## mrps23 – Mitochondrial ribosomal protein S23 in Danio rerio [E9QDB6]

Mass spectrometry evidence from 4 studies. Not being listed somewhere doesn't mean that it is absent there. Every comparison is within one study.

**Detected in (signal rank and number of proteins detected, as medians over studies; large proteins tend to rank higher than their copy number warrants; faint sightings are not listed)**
  liver  no. 1900 of 5200 (1 study)
  ventricle  no. 2200 of 5000 (1 study)
  atrium  no. 2600 of 5300 (1 study)
  embryo  no. 2400 of 3800 (1 study)
  larval trunk  no. 2900 of 5700 (1 study)